# TG 16:0_21:0_18:1

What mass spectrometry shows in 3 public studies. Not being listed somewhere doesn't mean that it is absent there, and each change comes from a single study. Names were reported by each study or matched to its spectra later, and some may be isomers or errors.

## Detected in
* adrenal gland (Mus musculus) — 1 study
* brown adipose tissue (Mus musculus) — 1 study
* testis (Mus musculus) — 1 study
* blood serum (Mus musculus) — 1 study
* perigonadal white adipose tissue (Mus musculus) — 1 study